# Aldo-keto reductase family 1, member B1 (aldose reductase), tandem duplicate 2 (si:dkey-180p18.9), Danio rerio

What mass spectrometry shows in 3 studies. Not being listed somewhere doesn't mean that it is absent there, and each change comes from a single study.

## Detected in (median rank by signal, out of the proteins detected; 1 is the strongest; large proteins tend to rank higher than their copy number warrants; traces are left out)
* ventricle; no. 570 of 5000 (1 study)
* atrium; no. 610 of 5300 (1 study)
* larval trunk; no. 2200 of 5700 (1 study)
* embryo; no. 3000 of 7700 (1 study)